== Protein content of uniformly dark domestic cat (Felis catus) oocytes (1 to 263 of 3163) ==

Domestic cat oocytes were grouped by how their cytoplasm looks. Uniformly dark oocytes, whose pigmentation is generally attributed to abundant lipid droplets, are associated with better developmental competence than heterogeneously pigmented ones. Small pools of whole oocytes were lysed by sonication and their proteins measured by label-free data-independent mass spectrometry.

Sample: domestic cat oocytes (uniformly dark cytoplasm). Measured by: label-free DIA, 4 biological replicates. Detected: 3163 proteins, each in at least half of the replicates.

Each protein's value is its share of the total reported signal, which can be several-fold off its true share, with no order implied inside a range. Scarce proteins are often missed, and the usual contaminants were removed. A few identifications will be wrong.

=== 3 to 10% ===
symbol	accession	protein_name
ACTB	M3W6I2	Actin gamma 1
PRDX1	A0A2I2UZE5	Peroxiredoxin-1
ZP2	P47984	Zona pellucida sperm-binding protein 2
ZP3	P48832	Zona pellucida sperm-binding protein 3

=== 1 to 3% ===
id	accession	protein_name
A0A2I2U8P7	A0A2I2U8P7	Histone H2B
HSPE1	A0A337SEI8	10 kDa heat shock protein, mitochondrial
MVP	M3XAK5	Major vault protein
PADI6	M3WCU9	Protein-arginine deiminase
UCHL1	A0A2I2U743	Ubiquitin carboxyl-terminal hydrolase
ZP1	A0A2I2UPH6	Zona pellucida glycoprotein 1
ZP4	A0A0A0MQ03	Zona pellucida sperm-binding protein 4

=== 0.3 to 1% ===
symbol	accession	protein_name
A0A5F5XQQ6	A0A5F5XQQ6	KH-like RNA-binding domain-containing protein
ADA	A0A337S152	Adenosine deaminase
AKR1B1	M3WHU0	Aldo-keto reductase family 1 member B1
ALDH7A1	M3XAZ0	Alpha-aminoadipic semialdehyde dehydrogenase
ALDOA	A0A337SSE8	Fructose-bisphosphate aldolase
ASTL	A0A5F5XSM6	Metalloendopeptidase
ATP5F1A	M3WZB0	ATP synthase subunit alpha
ATP5F1B	M3WG78	ATP synthase subunit beta
CALM1	M3WQA1	EF-hand domain-containing protein
CALR	M3VUU7	Calreticulin
DLST	M3W5T1	Dihydrolipoyllysine-residue succinyltransferase component of 2-oxoglutarate dehydrogenase complex, mitochondrial
DYNLL1	A0A2I2UY49	Dynein light chain
GAPDH	A0A0A0MPZ5	Glyceraldehyde-3-phosphate dehydrogenase
GAPDH	Q9N2D5	Glyceraldehyde-3-phosphate dehydrogenase
H2AJ	M3X2B2	Histone H2A
H2BC10	M3X6T1	Histone H2B
H4C4	M3WSM7	Histone H4
HSP90AA1	A0A5K1VJR6	Heat shock protein 90 alpha family class A member 1
HSP90B1	A0A5F5XWD4	Endoplasmin
HSPA5	M3WFT4	Endoplasmic reticulum chaperone BIP
HSPA8	A0A2I2UZM2	Heat shock cognate 71 kDa protein
HSPD1	M3WXZ4	60 kDa heat shock protein, mitochondrial
LOC101095941	M3VW78	ADP/ATP translocase
LOC109502152	A0A5F5XN88	Elongation factor 1-alpha
LOC123379793	M3X6P5	Ferritin
MDH2	K0J107	Malate dehydrogenase, mitochondrial
OOEP	Q06VW1	Oocyte-expressed protein homolog
PDIA3	M3W668	Protein disulfide-isomerase
PDIA4	M3W9X1	Protein disulfide-isomerase A4
PPA1	M3WTQ9	inorganic diphosphatase
PRDX2	M3VUU2	Peroxiredoxin-2
SLC25A4	A0A2I2URL1	ADP/ATP translocase
TDRKH	M3WEA2	Tudor and KH domain-containing protein
TLE6	M3WJL8	Transducin-like enhancer protein 6
TUBB	M3X7Z9	Tubulin beta chain
TUBB3	M3W868	Tubulin beta chain
TUBB4A	A0A2I2UBF3	Tubulin beta chain
VCAN	A0A5F5XPZ9	Versican core protein
YWHAE	A0A337SCS9	14-3-3 protein epsilon

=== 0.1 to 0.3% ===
gene_name	accession	description
A0A2I2UTJ7	A0A2I2UTJ7	Ig-like domain-containing protein
A0A5F5XER5	A0A5F5XER5	Complement C3
A0A5F5XLJ8	A0A5F5XLJ8	Ig-like domain-containing protein
ACAT1	A0A5F5Y1V6	Acetyl-CoA acetyltransferase, mitochondrial
ACOT13	A0A337ST35	Acyl-coenzyme A thioesterase 13
AHCY	A0A2I2U551	Adenosylhomocysteinase
ANXA6	M3WWE9	Annexin
ARG2	M3WK19	Arginase
ASAH1	A0A2I2V0N3	Acid ceramidase
ATP5PO	A0A5F5XR35	ATP synthase peripheral stalk subunit OSCP, mitochondrial
C1QBP	M3WS12	Complement component 1 Q subcomponent-binding protein, mitochondrial
CALU	A0A2I2UC97	Calumenin
CANT1	A0A2I2U679	Galectin-3-binding protein
CANX	A0A337S2D3	Calnexin
CCT8	M3WNF9	T-complex protein 1 subunit theta
CFL2	A0A337SEF0	Cofilin 2
CLU	M3WKP2	Clusterin
CTSB	M3WLU0	Cathepsin B
DNAJC3	M3WSH1	DnaJ homolog subfamily C member 3
DYNLL2	A0A2I2V4P1	Dynein light chain
EEF1A1	Q66RN5	Elongation factor 1-alpha 1
EEF1B2	M3WCX7	Elongation factor 1-beta
EEF1D	A0A337SQZ3	Elongation factor 1-delta
EEF1G	M3WAC5	Elongation factor 1-gamma
ENO1	A0A337S0P1	phosphopyruvate hydratase
ERP29	M3X8E4	Endoplasmic reticulum resident protein 29
ETFA	M3W5A7	Electron transfer flavoprotein subunit alpha, mitochondrial
ETFB	M3VZA6	Electron transfer flavoprotein subunit beta
FH	M3W459	Fumarate hydratase, mitochondrial
GANAB	M3WAD1	Neutral alpha-glucosidase AB
GATD3	A0A5F5XNM3	DJ-1/PfpI domain-containing protein
GCLC	A0A5F5XEK7	Glutamate--cysteine ligase
GLRX	M3X3M9	Glutaredoxin-1
GOT2	M3XE42	Aspartate aminotransferase
GPR108	A0A5F5XQN9	G protein-coupled receptor 108
GSR	A0A2I2UMG8	Glutathione reductase
GYG1	A0A337S2C5	glycogenin glucosyltransferase
H1-4	A0A5F5XKM9	H1.4 linker histone, cluster member
HADH	A0A5F5Y5E7	Hydroxyacyl-coenzyme A dehydrogenase, mitochondrial
HBA	P07405	Hemoglobin subunit alpha
HIBADH	M3X8B5	3-hydroxyisobutyrate dehydrogenase
HSD17B10	M3WJP6	3-hydroxyacyl-CoA dehydrogenase type-2
HSP90AB1	A0A5F5Y0E9	Uncharacterized protein
HSPA9	M3VX55	Stress-70 protein, mitochondrial
HSPB1	M3WWP2	Heat shock protein beta-1
HYOU1	M3VW30	Hypoxia up-regulated protein 1
IDH1	M3W1B8	Isocitrate dehydrogenase
LOC101090556	M3W119	Tubulin alpha chain
LOC101098159	A0A2I2UXL4	Globin domain-containing protein
MDH1	Q7YRU4	Malate dehydrogenase, cytoplasmic
MIF	M3W1I3	Macrophage migration inhibitory factor
NLRP5	M3WV56	NLR family pyrin domain containing 5
NSF	A0A337SEH9	Vesicle-fusing ATPase
NUDT5	A0A337SLJ4	ADP-sugar pyrophosphatase
P4HB	M3XCN6	Protein disulfide-isomerase
PARK7	M3WYR7	Parkinson disease protein 7 homolog
PDIA6	A0A337S904	Protein disulfide-isomerase A6
PEBP1	A0A2I2ULZ1	Phosphatidylethanolamine-binding protein 1
PFN1	M3WEL8	Profilin
PGK1	A0A2I2UJH0	Phosphoglycerate kinase
PKM	A0A5F5XR77	Pyruvate kinase
PPIA	A0A0A0MPZ9	Peptidyl-prolyl cis-trans isomerase
PPIB	A0A2I2UBH3	Peptidyl-prolyl cis-trans isomerase
PRDX5	M3X1J5	Peroxiredoxin-5
PTGR1	A0A2I2V040	Prostaglandin reductase 1
RAB1B	A0A2I2UQJ5	small monomeric GTPase
SERPINH1	A0A337S5Y8	Serpin H1
SHMT2	A0A5F5Y0I6	Serine hydroxymethyltransferase
SLC25A6	A0A337RV15	ADP/ATP translocase
SOD1	A0A2I2UPH5	Superoxide dismutase
SQOR	M3W7Y3	Sulfide:quinone oxidoreductase, mitochondrial
TKT	M3X757	Transketolase
TPM3	A0A2I2UY85	Tropomyosin alpha-4 chain
TUBA1C	M3WFX6	Tubulin alpha chain
TUBA4A	A0A2I2UZ20	Tubulin alpha chain
TUBA5	M3WDV2	Tubulin alpha chain
TUBB6	A0A2I2UAT5	Tubulin beta chain
TUFM	M3VZQ3	Elongation factor Tu
UBA52	P63052	Ubiquitin-ribosomal protein eL40 fusion protein
UGP2	A0A2I2U7R0	UTP--glucose-1-phosphate uridylyltransferase
VDAC2	M3X2J1	Non-selective voltage-gated ion channel VDAC2
WDR1	M3WEW2	WD repeat-containing protein 1
YBX2	M3WNQ9	Y-box binding protein 2
YWHAZ	M3WVC7	14-3-3 domain-containing protein
ZP2	M3WM29	Zona pellucida sperm-binding protein 2

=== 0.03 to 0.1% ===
gene	accession	protein
A0A337RXE8	A0A337RXE8	Heat shock protein family A (Hsp70) member 1B
A0A337S7U4	A0A337S7U4	Ig-like domain-containing protein
A0A5F5XMD6	A0A5F5XMD6	C2H2-type domain-containing protein
A0A5F5XP60	A0A5F5XP60	Piwi like RNA-mediated gene silencing 3
ACAA1	M3WHS2	Acetyl-CoA acyltransferase 1
ACAA2	A0A337SK35	Acetyl-CoA acyltransferase 2
ACCSL	M3W4E0	1-aminocyclopropane-1-carboxylate synthase homolog (inactive) like
ACO2	M3WP87	Aconitate hydratase, mitochondrial
ADH5	M3W3A3	S-(hydroxymethyl)glutathione dehydrogenase
ADSL	A0A337S7V0	Adenylosuccinate lyase
AGK	A0A337SUJ3	Acylglycerol kinase, mitochondrial
AIFM1	M3W9M2	Apoptosis-inducing factor 1, mitochondrial
AKR7L	M3WA76	Aldo-keto reductase family 7 like (gene/pseudogene)
ALDH2	M3X7B5	aldehyde dehydrogenase (NAD(+))
ALDH6A1	M3W5H1	Methylmalonate-semialdehyde/malonate-semialdehyde dehydrogenase [acylating], mitochondrial
ALDH9A1	M3W1Z4	4-trimethylaminobutyraldehyde dehydrogenase
ANXA5	M3W269	Annexin
ANXA7	A0A2I2UN04	Annexin
ATP5F1C	M3VU98	ATP synthase subunit gamma
ATP5ME	A0A337SK34	ATP synthase F(0) complex subunit e, mitochondrial
ATP5PD	A0A5F5XKU1	ATP synthase peripheral stalk subunit d
ATP5PF	A0A337S6R5	ATP synthase peripheral stalk subunit F6, mitochondrial
AURKA	M3WUX0	non-specific serine/threonine protein kinase
CAP1	M3WH00	Adenylyl cyclase-associated protein
CARS2	A0A2I2U029	cysteine--tRNA ligase
CCT2	M3VWY7	T-complex protein 1 subunit beta
CCT3	A0A2I2V532	T-complex protein 1 subunit gamma
CCT4	M3WRA1	T-complex protein 1 subunit delta
CCT5	M3VZR8	T-complex protein 1 subunit epsilon
CCT6A	M3WY56	Chaperonin containing TCP1 subunit 6A
CFL1	M3WIJ6	Cofilin 1
CLTC	A0A5F5XKD4	Clathrin heavy chain
CLYBL	M3WSB8	Citramalyl-CoA lyase, mitochondrial
COX4I1	A0A2I2UY22	Cytochrome c oxidase subunit 4
COX7A2	A0A2I2V489	Cytochrome c oxidase subunit 7A2, mitochondrial
CRYZ	A0A337SVX9	Quinone oxidoreductase
CS	M3WG68	Citrate synthase
CYC1	M3WFA4	Cytochrome c1, heme protein, mitochondrial
DBI	A0A2I2U6R0	Acyl-CoA-binding protein
DDX6	M3WXQ4	Probable ATP-dependent RNA helicase DDX6
DECR1	M3W466	2,4-dienoyl-CoA reductase [(3E)-enoyl-CoA-producing], mitochondrial
DLD	A0A337RWV9	Dihydrolipoyl dehydrogenase, mitochondrial
DNAJB11	M3WG96	DnaJ homolog subfamily B member 11
ECI2	M3WGG3	Enoyl-CoA delta isomerase 2
EIF4A1	A0A5F5XEQ5	RNA helicase
EIF5A	A0A337RZ59	Translation elongation factor IF5A C-terminal domain-containing protein
EPDR1	A0A337SHN0	Mammalian ependymin-related protein 1
EZR	M3W8S0	Ezrin
FKBP2	A0A337SC68	peptidylprolyl isomerase
FKBP4	A0A2I2UD15	peptidylprolyl isomerase
FUCA1	A0A5F5XXK7	Hydroxymethylglutaryl-CoA lyase, mitochondrial
GDI1	M3WF17	Rab GDP dissociation inhibitor
GLA	A0A2I2U1V5	Alpha-galactosidase
GNS	M3VUR6	N-acetylglucosamine-6-sulfatase
GSTK1	A0A337SLH7	Glutathione S-transferase kappa
GSTM3	M3WMX0	Glutathione S-transferase
H1-5	M3W584	H1.5 linker histone, cluster member
H2AC1	M3X726	Histone H2A
HADHA	M3WLM2	Trifunctional enzyme subunit alpha, mitochondrial
HADHB	A0A337S0U0	Trifunctional enzyme subunit beta, mitochondrial
HBB	P07412	Hemoglobin subunit beta-A/B
HINT2	M3WHJ0	Histidine triad nucleotide binding protein 2
HNRNPA1	M3X7W8	Heterogeneous nuclear ribonucleoprotein A1
HNRNPA2B1	A0A337SR26	Heterogeneous nuclear ribonucleoproteins A2/B1
HNRNPD	A0A337S2G1	Heterogeneous nuclear ribonucleoprotein D0
HNRNPK	A0A2I2UI32	Heterogeneous nuclear ribonucleoprotein K
HSDL1	M3X8H8	Inactive hydroxysteroid dehydrogenase-like protein 1
HSPA2	M3W8G1	Heat shock-related 70 kDa protein 2
IDH3A	M3WDF0	Isocitrate dehydrogenase
IMMT	A0A2I2V257	MICOS complex subunit MIC60
LAMP2	A0A337STH0	Lysosome-associated membrane glycoprotein 2
LGALS1	A0A337SEC0	Galectin
LMAN1	A0A5F5XUR2	Lectin, mannose binding 1
LRPAP1	A0A5F5Y4L2	LDL receptor related protein associated protein 1
LSM3	A0A2I2US81	U6 snRNA-associated Sm-like protein LSm3
LYPLA1	A0A2I2UCN9	Acyl-protein thioesterase 1
MANF	A0A2I2ULZ5	Mesencephalic astrocyte derived neurotrophic factor
ME2	A0A337SBU0	Malic enzyme
NCEH1	M3WQJ7	Neutral cholesterol ester hydrolase 1
NME1	A0A337SIM6	Nucleoside diphosphate kinase
NME2	A0A2I2U4B5	Nucleoside diphosphate kinase
NPM2	A0A337SDH2	Nucleoplasmin-2
P2RX4	M3WGZ3	P2X purinoceptor
PABPC1L	A0A2I2V1I3	Polyadenylate-binding protein
PCNA	M3WAR4	Proliferating cell nuclear antigen
PDHA1	M3WHU7	Pyruvate dehydrogenase E1 component subunit alpha
PDHB	A0A337RUS2	Pyruvate dehydrogenase E1 component subunit beta
PHB1	A8WA76	Prohibitin
PLIN2	A0A5F5XVC1	Perilipin
PNLDC1	M3VZ91	Poly(A)-specific ribonuclease PNLDC1
PRDX3	A0A5F5XXB7	Thioredoxin-dependent peroxide reductase, mitochondrial
PRDX4	M3W1F3	thioredoxin-dependent peroxiredoxin
PRDX6	A0A2I2UL25	Peroxiredoxin-6
PRKCSH	M3W340	Glucosidase 2 subunit beta
PSAP	A0A5F5XI47	Prosaposin
QDPR	A0A337SDH4	Dihydropteridine reductase
RAB11B	M3WM66	small monomeric GTPase
RAB1A	A0A5F5XE47	small monomeric GTPase
RAB2A	M3WVD4	RAB2A, member RAS onco family
RAB35	A0A337ST24	Ras-related protein Rab-35
RAB5B	M3WJU7	small monomeric GTPase
RAB7A	M3WRD9	Ras-related protein Rab-7a
RAN	M3WXV4	GTP-binding nuclear protein Ran
REXO2	M3WPD6	Oligoribonuclease, mitochondrial
RPL18	M3W9Y8	Large ribosomal subunit protein uL15/eL18 domain-containing protein
RPLP2	M3W9K1	Large ribosomal subunit protein P2
SCCPDH	M3WDM6	Saccharopine dehydrogenase-like oxidoreductase
SLC25A15	M3WT65	Mitochondrial ornithine transporter 1
SLC25A3	A0A2I2UUV9	Solute carrier family 25 member 3
SOD2	A0A2I2U3N0	Superoxide dismutase
ST13	A0A2I2V252	ST13 Hsp70 interacting protein
STIP1	A0A337SCL1	Stress-induced-phosphoprotein 1
STX7	A0A2I2UJ09	Syntaxin-7
SUCLG1	M3W3J5	Succinate--CoA ligase
TDH	M3VZJ4	L-threonine 3-dehydrogenase, mitochondrial
TMED10	M3VWQ5	Transmembrane p24 trafficking protein 10
TPI1	M3X9A1	Triosephosphate isomerase
TPT1	A0A2I2U2D8	Translationally-controlled tumor protein
TRIM77	M3WPJ0	Tripartite motif containing 77
TUBB2A	A0A5F5XL66	Tubulin beta chain
TXNDC5	A0A2I2V2Q8	Thioredoxin domain-containing protein 5
UBA1	M3VWK3	E1 ubiquitin-activating enzyme
UBE2N	M3W1V6	Ubiquitin conjugating enzyme E2 N
VAPB	M3WB58	VAMP associated protein B and C
VCP	M3VW05	Transitional endoplasmic reticulum ATPase
VDAC1	A0A2I2UXU4	Non-selective voltage-gated ion channel VDAC1
VDAC3	M3WCM7	Non-selective voltage-gated ion channel VDAC3
VIM	A0A2I2U8W9	Vimentin

The four zona pellucida glycoproteins ZP1–ZP4 rank among the most abundant proteins, so the surrounding egg coat contributes heavily to this list. Oocyte-specific factors are also prominent, including PADI6, TLE6 and OOEP of the subcortical maternal complex and the zona-hardening protease ovastacin (ASTL). Antioxidant peroxiredoxins and chaperones such as HSPA5, HSPD1 and HSP90 also sit high in the ranking.